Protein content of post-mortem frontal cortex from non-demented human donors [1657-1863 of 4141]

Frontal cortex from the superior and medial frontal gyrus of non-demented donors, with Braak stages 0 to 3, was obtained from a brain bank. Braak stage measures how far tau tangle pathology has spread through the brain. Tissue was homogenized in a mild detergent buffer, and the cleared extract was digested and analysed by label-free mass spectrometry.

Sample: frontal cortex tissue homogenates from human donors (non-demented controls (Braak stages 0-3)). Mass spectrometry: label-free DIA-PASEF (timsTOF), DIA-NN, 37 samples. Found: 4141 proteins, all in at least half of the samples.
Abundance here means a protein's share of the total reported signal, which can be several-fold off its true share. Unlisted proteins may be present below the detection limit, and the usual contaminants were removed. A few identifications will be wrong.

1657. RPS3 Small ribosomal subunit protein uS3 [P23396]: 80 ppm
1658. RBBP4 Histone-binding protein RBBP4 [Q09028]: 80 ppm
1659. HNRNPU Heterogeneous nuclear ribonucleoprotein U [Q00839]: 80 ppm
1660. CPNE1 Copine-1 [Q99829]: 80 ppm
1661. TK2 Thymidine kinase 2, mitochondrial [O00142]: 80 ppm
1662. BPHL Serine hydrolase BPHL [Q86WA6]: 80 ppm
1663. FBXL16 F-box/LRR-repeat protein 16 [Q8N461]: 80 ppm
1664. ENPP2 Autotaxin [Q13822]: 80 ppm
1665. SIAE Sialate O-acetylesterase [Q9HAT2]: 80 ppm
1666. NDUFAF6 NADH dehydrogenase (ubiquinone) complex I, assembly factor 6 [Q330K2]: 80 ppm
1667. MTCL3 Microtubule cross-linking factor 3 [Q5TF21]: 80 ppm
1668. GNAZ Guanine nucleotide-binding protein G(z) subunit alpha [P19086]: 80 ppm
1669. COQ5 2-methoxy-6-polyprenyl-1,4-benzoquinol methylase, mitochondrial [Q5HYK3]: 80 ppm
1670. CCS Copper chaperone for superoxide dismutase [O14618]: 80 ppm
1671. SNX1 Sorting nexin-1 [Q13596]: 80 ppm
1672. TTPAL Alpha-tocopherol transfer protein-like [Q9BTX7]: 80 ppm
1673. SUGT1 Protein SGT1 homolog [Q9Y2Z0]: 80 ppm
1674. PPIF Peptidyl-prolyl cis-trans isomerase F, mitochondrial [P30405]: 79 ppm
1675. SRSF2 Serine/arginine-rich splicing factor 2 [Q01130]: 79 ppm
1676. ITPR1 Inositol 1,4,5-trisphosphate-gated calcium channel ITPR1 [Q14643]: 79 ppm
1677. PRPF8 Pre-mRNA-processing-splicing factor 8 [Q6P2Q9]: 79 ppm
1678. RBBP9 Serine hydrolase RBBP9 [O75884]: 79 ppm
1679. PDK3 [Pyruvate dehydrogenase (acetyl-transferring)] kinase isozyme 3, mitochondrial [Q15120]: 79 ppm
1680. RAB35 Ras-related protein Rab-35 [Q15286]: 79 ppm
1681. DDX1 ATP-dependent RNA helicase DDX1 [Q92499]: 79 ppm
1682. SDHD Succinate dehydrogenase [ubiquinone] cytochrome b small subunit, mitochondrial [O14521]: 79 ppm
1683. CCDC90B Coiled-coil domain-containing protein 90B, mitochondrial [Q9GZT6]: 79 ppm
1684. EIF3L Eukaryotic translation initiation factor 3 subunit L [Q9Y262]: 79 ppm
1685. EPN2 Epsin-2 [O95208]: 79 ppm
1686. TPP2 Tripeptidyl-peptidase 2 [P29144]: 79 ppm
1687. ARHGAP26 Rho GTPase-activating protein 26 [Q9UNA1]: 79 ppm
1688. UROD Uroporphyrinogen decarboxylase [P06132]: 79 ppm
1689. GUCY1A2 Guanylate cyclase soluble subunit alpha-2 [P33402]: 79 ppm
1690. NAPEPLD N-acyl-phosphatidylethanolamine-hydrolyzing phospholipase D [Q6IQ20]: 79 ppm
1691. NAE1 NEDD8-activating enzyme E1 regulatory subunit [Q13564]: 79 ppm
1692. ACADSB Short/branched chain specific acyl-CoA dehydrogenase, mitochondrial [P45954]: 79 ppm
1693. ARF4 ADP-ribosylation factor 4 [P18085]: 79 ppm
1694. CAPRIN1 Caprin-1 [Q14444]: 78 ppm
1695. SNTB2 Beta-2-syntrophin [Q13425]: 78 ppm
1696. DAZAP1 DAZ-associated protein 1 [Q96EP5]: 78 ppm
1697. CALB1 Calbindin [P05937]: 78 ppm
1698. TFG Protein TFG [Q92734]: 78 ppm
1699. SNX3 Sorting nexin-3 [O60493]: 78 ppm
1700. TOMM40L Mitochondrial import receptor subunit TOM40B [Q969M1]: 78 ppm
1701. PFAS Phosphoribosylformylglycinamidine synthase [O15067]: 78 ppm
1702. RPL7A Large ribosomal subunit protein eL8 [P62424]: 78 ppm
1703. ABRACL Costars family protein ABRACL [Q9P1F3]: 78 ppm
1704. ARR3 Arrestin-C [P36575]: 78 ppm
1705. ATP9A Probable phospholipid-transporting ATPase IIA [O75110]: 78 ppm
1706. CBR3 Carbonyl reductase [NADPH] 3 [O75828]: 78 ppm
1707. ACAD9 Complex I assembly factor ACAD9, mitochondrial [Q9H845]: 77 ppm
1708. ADCYAP1R1 Pituitary adenylate cyclase-activating polypeptide type I receptor [P41586]: 77 ppm
1709. PDE6D Retinal rod rhodopsin-sensitive cGMP 3',5'-cyclic phosphodiesterase subunit delta [O43924]: 77 ppm
1710. ATP4A Potassium-transporting ATPase alpha chain 1 [P20648]: 77 ppm
1711. TIMM10 Mitochondrial import inner membrane translocase subunit Tim10 [P62072]: 77 ppm
1712. PRKDC DNA-dependent protein kinase catalytic subunit [P78527]: 77 ppm
1713. DIP2B Disco-interacting protein 2 homolog B [Q9P265]: 77 ppm
1714. RAB5A Ras-related protein Rab-5A [P20339]: 77 ppm
1715. DLG3 Disks large homolog 3 [Q92796]: 77 ppm
1716. DDX19A ATP-dependent RNA helicase DDX19A [Q9NUU7]: 77 ppm
1717. DCTN6 Dynactin subunit 6 [O00399]: 77 ppm
1718. RPL4 Large ribosomal subunit protein uL4 [P36578]: 77 ppm
1719. LSM6 U6 snRNA-associated Sm-like protein LSm6 [P62312]: 77 ppm
1720. ATAD3A ATPase family AAA domain-containing protein 3A [Q9NVI7]: 77 ppm
1721. DCUN1D1 DCN1-like protein 1 [Q96GG9]: 77 ppm
1722. RUVBL1 RuvB-like 1 [Q9Y265]: 76 ppm
1723. PSMC3 26S proteasome regulatory subunit 6A [P17980]: 76 ppm
1724. NINJ2 Ninjurin-2 [Q9NZG7]: 76 ppm
1725. ISYNA1 Inositol-3-phosphate synthase 1 [Q9NPH2]: 76 ppm
1726. PHPT1 14 kDa phosphohistidine phosphatase [Q9NRX4]: 76 ppm
1727. HNRNPC Heterogeneous nuclear ribonucleoproteins C1/C2 [P07910]: 76 ppm
1728. PTGFRN Prostaglandin F2 receptor negative regulator [Q9P2B2]: 76 ppm
1729. RDH11 Retinol dehydrogenase 11 [Q8TC12]: 76 ppm
1730. FUBP1 Far upstream element-binding protein 1 [Q96AE4]: 76 ppm
1731. FYN Tyrosine-protein kinase Fyn [P06241]: 76 ppm
1732. CDH2 Cadherin-2 [P19022]: 76 ppm
1733. HUWE1 E3 ubiquitin-protein ligase HUWE1 [Q7Z6Z7]: 76 ppm
1734. TMOD1 Tropomodulin-1 [P28289]: 76 ppm
1735. RABEP1 Rab GTPase-binding effector protein 1 [Q15276]: 76 ppm
1736. CLCN4 H(+)/Cl(-) exchange transporter 4 [P51793]: 75 ppm, seen in 36 of 37
1737. HEXB Beta-hexosaminidase subunit beta [P07686]: 75 ppm
1738. TMX4 Thioredoxin-related transmembrane protein 4 [Q9H1E5]: 75 ppm
1739. MAPK9 Mitogen-activated protein kinase 9 [P45984]: 75 ppm
1740. GDE1 Glycerophosphodiester phosphodiesterase 1 [Q9NZC3]: 75 ppm
1741. ATP6AP1 V-type proton ATPase subunit S1 [Q15904]: 75 ppm
1742. INF2 Inverted formin-2 [Q27J81]: 75 ppm
1743. HNRNPA1 Heterogeneous nuclear ribonucleoprotein A1 [P09651]: 75 ppm
1744. ALDH1A3 Retinaldehyde dehydrogenase 3 [P47895]: 75 ppm, seen in 33 of 37
1745. PRPSAP1 Phosphoribosyl pyrophosphate synthase-associated protein 1 [Q14558]: 75 ppm
1746. SACM1L Phosphatidylinositol-3-phosphatase SAC1 [Q9NTJ5]: 75 ppm
1747. PHF5A PHD finger-like domain-containing protein 5A [Q7RTV0]: 75 ppm
1748. ITGA1 Integrin alpha-1 [P56199]: 75 ppm
1749. RAB12 Ras-related protein Rab-12 [Q6IQ22]: 75 ppm
1750. TTC9C Tetratricopeptide repeat protein 9C [Q8N5M4]: 75 ppm
1751. ACAP2 Arf-GAP with coiled-coil, ANK repeat and PH domain-containing protein 2 [Q15057]: 74 ppm, seen in 36 of 37
1752. AP3M1 AP-3 complex subunit mu-1 [Q9Y2T2]: 74 ppm, seen in 35 of 37
1753. PDE1C Dual specificity calcium/calmodulin-dependent 3',5'-cyclic nucleotide phosphodiesterase 1C [Q14123]: 74 ppm
1754. NUDT14 Uridine diphosphate glucose pyrophosphatase NUDT14 [O95848]: 74 ppm
1755. PSMB3 Proteasome subunit beta type-3 [P49720]: 74 ppm
1756. PDK2 [Pyruvate dehydrogenase (acetyl-transferring)] kinase isozyme 2, mitochondrial [Q15119]: 74 ppm
1757. UMPS Uridine 5'-monophosphate synthase [P11172]: 74 ppm
1758. TARDBP TAR DNA-binding protein 43 [Q13148]: 74 ppm
1759. BCL2L13 Bcl-2-like protein 13 [Q9BXK5]: 74 ppm
1760. RABL6 Rab-like protein 6 [Q3YEC7]: 74 ppm
1761. WDR44 WD repeat-containing protein 44 [Q5JSH3]: 74 ppm
1762. GSDME Gasdermin-E [O60443]: 74 ppm
1763. MYG1 MYG1 exonuclease [Q9HB07]: 74 ppm
1764. LMAN2 Vesicular integral-membrane protein VIP36 [Q12907]: 74 ppm
1765. MTARC2 Mitochondrial amidoxime reducing component 2 [Q969Z3]: 74 ppm
1766. KCTD12 BTB/POZ domain-containing protein KCTD12 [Q96CX2]: 74 ppm
1767. MFN2 Mitofusin-2 [O95140]: 74 ppm
1768. GAP43 Neuromodulin [P17677]: 74 ppm
1769. ANK3 Ankyrin-3 [Q12955]: 73 ppm
1770. STK24 Serine/threonine-protein kinase 24 [Q9Y6E0]: 73 ppm
1771. SPR Sepiapterin reductase [P35270]: 73 ppm
1772. MYLK Myosin light chain kinase, smooth muscle [Q15746]: 73 ppm
1773. MACROD2 ADP-ribose glycohydrolase MACROD2 [A1Z1Q3]: 73 ppm
1774. PITPNC1 Cytoplasmic phosphatidylinositol transfer protein 1 [Q9UKF7]: 73 ppm
1775. PDCD10 Programmed cell death protein 10 [Q9BUL8]: 73 ppm
1776. PALM2AKAP2 PALM2-AKAP2 fusion protein [Q9Y2D5]: 73 ppm
1777. FDXR NADPH:adrenodoxin oxidoreductase, mitochondrial [P22570]: 73 ppm
1778. NAMPT Nicotinamide phosphoribosyltransferase [P43490]: 73 ppm
1779. TBC1D24 TBC1 domain family member 24 [Q9ULP9]: 73 ppm
1780. EMC7 Endoplasmic reticulum membrane protein complex subunit 7 [Q9NPA0]: 73 ppm
1781. CDH13 Cadherin-13 [P55290]: 73 ppm
1782. PRCP Lysosomal Pro-X carboxypeptidase [P42785]: 73 ppm
1783. SLC12A5 Solute carrier family 12 member 5 [Q9H2X9]: 72 ppm
1784. CISD2 CDGSH iron-sulfur domain-containing protein 2 [Q8N5K1]: 72 ppm
1785. CHCHD6 MICOS complex subunit MIC25 [Q9BRQ6]: 72 ppm
1786. RPL23A Large ribosomal subunit protein uL23 [P62750]: 72 ppm
1787. CAPS Calcyphosin [Q13938]: 72 ppm
1788. ACAD8 Isobutyryl-CoA dehydrogenase, mitochondrial [Q9UKU7]: 72 ppm
1789. SLC25A24 Mitochondrial adenyl nucleotide antiporter SLC25A24 [Q6NUK1]: 72 ppm
1790. LYRM1 LYR motif-containing protein 1 [O43325]: 72 ppm
1791. NPEPL1 Probable aminopeptidase NPEPL1 [Q8NDH3]: 72 ppm
1792. GNAI3 Guanine nucleotide-binding protein G(i) subunit alpha-3 [P08754]: 72 ppm
1793. EIF3G Eukaryotic translation initiation factor 3 subunit G [O75821]: 72 ppm
1794. ACY1 Aminoacylase-1 [Q03154]: 72 ppm
1795. REEP2 Receptor expression-enhancing protein 2 [Q9BRK0]: 72 ppm
1796. SBDS Ribosome maturation protein SBDS [Q9Y3A5]: 72 ppm
1797. USP9X Ubiquitin carboxyl-terminal hydrolase 9X [Q93008]: 72 ppm
1798. EDF1 Endothelial differentiation-related factor 1 [O60869]: 72 ppm
1799. HEXA Beta-hexosaminidase subunit alpha [P06865]: 72 ppm
1800. RANBP3 Ran-binding protein 3 [Q9H6Z4]: 72 ppm
1801. AMER2 APC membrane recruitment protein 2 [Q8N7J2]: 71 ppm
1802. RNASE1 Ribonuclease pancreatic [P07998]: 71 ppm
1803. MYDGF Myeloid-derived growth factor [Q969H8]: 71 ppm
1804. TMLHE Trimethyllysine dioxygenase, mitochondrial [Q9NVH6]: 71 ppm
1805. RAB5B Ras-related protein Rab-5B [P61020]: 71 ppm
1806. GATD1 Glutamine amidotransferase-like class 1 domain-containing protein 1 [Q8NB37]: 71 ppm
1807. SRRT Serrate RNA effector molecule homolog [Q9BXP5]: 71 ppm
1808. CLASP2 CLIP-associating protein 2 [O75122]: 71 ppm
1809. SCG5 Neuroendocrine protein 7B2 [P05408]: 71 ppm
1810. PSIP1 PC4 and SFRS1-interacting protein [O75475]: 71 ppm
1811. SSR4 Translocon-associated protein subunit delta [P51571]: 71 ppm
1812. AK2 Adenylate kinase 2, mitochondrial [P54819]: 71 ppm
1813. VMA21 Vacuolar ATPase assembly integral membrane protein VMA21 [Q3ZAQ7]: 71 ppm
1814. SLC12A2 Solute carrier family 12 member 2 [P55011]: 71 ppm
1815. SQOR Sulfide:quinone oxidoreductase, mitochondrial [Q9Y6N5]: 71 ppm
1816. MLEC Malectin [Q14165]: 71 ppm
1817. CHMP6 Charged multivesicular body protein 6 [Q96FZ7]: 71 ppm
1818. RER1 Protein RER1 [O15258]: 71 ppm, seen in 36 of 37
1819. PPP1R21 Protein phosphatase 1 regulatory subunit 21 [Q6ZMI0]: 71 ppm
1820. HNRNPDL Heterogeneous nuclear ribonucleoprotein D-like [O14979]: 71 ppm
1821. MPP2 MAGUK p55 subfamily member 2 [Q14168]: 71 ppm
1822. MTAP S-methyl-5'-thioadenosine phosphorylase [Q13126]: 71 ppm
1823. VAMP1 Vesicle-associated membrane protein 1 [P23763]: 71 ppm
1824. BDH2 Dehydrogenase/reductase SDR family member 6 [Q9BUT1]: 70 ppm
1825. MTHFD1 C-1-tetrahydrofolate synthase, cytoplasmic [P11586]: 70 ppm
1826. ARHGAP1 Rho GTPase-activating protein 1 [Q07960]: 70 ppm
1827. LRRC57 Leucine-rich repeat-containing protein 57 [Q8N9N7]: 70 ppm
1828. STXBP6 Syntaxin-binding protein 6 [Q8NFX7]: 70 ppm
1829. SLC35A4 SLC35A4 upstream open reading frame protein [L0R6Q1]: 70 ppm
1830. TMEM11 Transmembrane protein 11, mitochondrial [P17152]: 70 ppm
1831. SF3A3 Splicing factor 3A subunit 3 [Q12874]: 70 ppm
1832. RGN Regucalcin [Q15493]: 70 ppm
1833. RABEP2 Rab GTPase-binding effector protein 2 [Q9H5N1]: 70 ppm
1834. SLC7A8 Large neutral amino acids transporter small subunit 2 [Q9UHI5]: 70 ppm
1835. RTN4IP1 NAD(P)H oxidoreductase RTN4IP1, mitochondrial [Q8WWV3]: 70 ppm
1836. RGS6 Regulator of G-protein signaling 6 [P49758]: 70 ppm
1837. CLPTM1 Putative lipid scramblase CLPTM1 [O96005]: 70 ppm
1838. SCO1 Protein SCO1 homolog, mitochondrial [O75880]: 69 ppm
1839. CLPP ATP-dependent Clp protease proteolytic subunit, mitochondrial [Q16740]: 69 ppm
1840. PIP4K2B Phosphatidylinositol 5-phosphate 4-kinase type-2 beta [P78356]: 69 ppm
1841. LACTB Serine beta-lactamase-like protein LACTB, mitochondrial [P83111]: 69 ppm
1842. SSB Lupus La protein [P05455]: 69 ppm
1843. HOOK3 Protein Hook homolog 3 [Q86VS8]: 69 ppm
1844. GUCY1B1 Guanylate cyclase soluble subunit beta-1 [Q02153]: 69 ppm
1845. LYPLA1 Acyl-protein thioesterase 1 [O75608]: 69 ppm
1846. RAB9B Ras-related protein Rab-9B [Q9NP90]: 69 ppm
1847. NDUFAF4 NADH dehydrogenase [ubiquinone] 1 alpha subcomplex assembly factor 4 [Q9P032]: 69 ppm
1848. GDAP1L1 Ganglioside-induced differentiation-associated protein 1-like 1 [Q96MZ0]: 69 ppm
1849. KIF2A Kinesin-like protein KIF2A [O00139]: 69 ppm
1850. PLXNB1 Plexin-B1 [O43157]: 69 ppm
1851. PPM1B Protein phosphatase 1B [O75688]: 69 ppm
1852. ITPA Inosine triphosphate pyrophosphatase [Q9BY32]: 69 ppm
1853. MYO1D Unconventional myosin-Id [O94832]: 69 ppm
1854. CD38 ADP-ribosyl cyclase/cyclic ADP-ribose hydrolase 1 [P28907]: 69 ppm
1855. GLRX3 Glutaredoxin-3 [O76003]: 68 ppm
1856. SPP1 Osteopontin [P10451]: 68 ppm
1857. RUVBL2 RuvB-like 2 [Q9Y230]: 68 ppm
1858. RPA2 Replication protein A 32 kDa subunit [P15927]: 68 ppm
1859. ADCY1 Adenylate cyclase type 1 [Q08828]: 68 ppm
1860. PFDN4 Prefoldin subunit 4 [Q9NQP4]: 68 ppm
1861. ARHGEF7 Rho guanine nucleotide exchange factor 7 [Q14155]: 68 ppm
1862. BORCS7 BLOC-1-related complex subunit 7 [Q96B45]: 68 ppm
1863. ECPAS Proteasome adapter and scaffold protein ECM29 [Q5VYK3]: 68 ppm